**Saccharomyces cerevisiae IML2-like protein YKR018C (YKR018C)**

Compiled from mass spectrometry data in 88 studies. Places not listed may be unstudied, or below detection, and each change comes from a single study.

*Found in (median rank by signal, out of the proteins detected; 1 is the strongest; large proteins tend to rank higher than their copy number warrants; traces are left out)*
- meiotic cells | no. 600 of 2600 (1 study)
- colonies | no. 640 of 2500 (1 study)
- cultured cells | no. 800 of 3100 (79 studies, middle half 680 to 1000)

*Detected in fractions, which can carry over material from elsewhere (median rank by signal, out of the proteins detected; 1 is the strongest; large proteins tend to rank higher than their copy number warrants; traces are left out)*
- cultured cells, ribosomes | no. 500 of 1900 (1 study)
- cultured cells, chromatin | no. 820 of 4300 (2 studies, 670 to 970)
- cultured cells, carbonate-washed membranes | no. 720 of 2900 (1 study)
- cultured cells, soluble fraction | no. 760 of 2700 (1 study)
- cultured cells, insoluble fraction | no. 910 of 3300 (1 study)
- cultured cells, nucleus | no. 980 of 3400 (1 study)

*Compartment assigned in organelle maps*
- cytosol | yeast cells

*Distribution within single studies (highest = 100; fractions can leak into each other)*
- fractions of cultured cells: carbonate-washed membranes 100, whole 99, ER membranes, Rtn1 immunoisolation 89, crude membranes 55
- fractions of cultured cells: cytosol 100, 12,000 g pellet 34, 6,000 g pellet 32, 3,000 g pellet 30, down to 78,000 g pellet 5

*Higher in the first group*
- tunicamycin (4 h) vs untreated, in rpn4 deletion cells [wild-type Saccharomyces cerevisiae cells grown in SCD medium]: 1.5x (n=4)
- 42 °C for 30 min then recovery at 25 °C vs 25 °C [soluble fraction of Saccharomyces cerevisiae cultures]: 1.5x (n=3)
- nitrogen limitation (C/N 30) vs carbon limitation [Saccharomyces cerevisiae chemostat cultures at dilution rate 0.2 per hour]: 1.4x (n=2)
- nitrogen limitation (C/N 50) vs carbon limitation [Saccharomyces cerevisiae chemostat cultures at dilution rate 0.2 per hour]: 2x (n=2)
- nitrogen limitation (C/N 115) vs carbon limitation [Saccharomyces cerevisiae chemostat cultures at dilution rate 0.2 per hour]: 1.9x (n=2)
- Zeocin vs untreated, in wild-type cells [chromatin fraction of alpha-factor G1-arrested Saccharomyces cerevisiae cells]: 1.3x (n=3)
- ethanol vs glucose as carbon source, wild type [Saccharomyces cerevisiae cells]: 1.9x (n=4)

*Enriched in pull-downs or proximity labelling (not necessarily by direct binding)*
- His-Hsc82 pull-down vs untagged strain pull-down [cobalt-affinity pull-downs from UV-irradiated Saccharomyces cerevisiae W303 cells]: 2.5x (n=3)

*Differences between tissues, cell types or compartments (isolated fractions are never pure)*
- Elo3-isolated ER membranes vs whole cell lysate [Saccharomyces cerevisiae cells expressing Elo3 bait grown in SCD complete medium]: 1.3x higher (n=3)

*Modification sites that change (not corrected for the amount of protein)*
- S185 phosphorylation (P36114): nitrogen starvation vs exponential growth, wild type [Saccharomyces cerevisiae wild-type cells grown in synthetic dextrose complete medium]: 1.6x higher (n=6)
- S246 phosphorylation (P36114): heat shock vs exponential growth, both untreated [Saccharomyces cerevisiae cells grown in SD medium]: quantified only in heat shock untreated (n=3)
- S380 phosphorylation (P36114): starvation vs exponential growth [Saccharomyces cerevisiae BY4741 cells]: 1.8x higher (n=2)
- T193 phosphorylation (P36114): rapamycin for 1 h vs untreated, in npr1 deletion cells [Saccharomyces cerevisiae cells grown in synthetic dextrose complete medium]: 1.9x higher (n=3)
- T193 phosphorylation (P36114): nitrogen starvation vs exponential growth, wild type [Saccharomyces cerevisiae wild-type cells grown in synthetic dextrose complete medium]: 1.6x higher (n=6)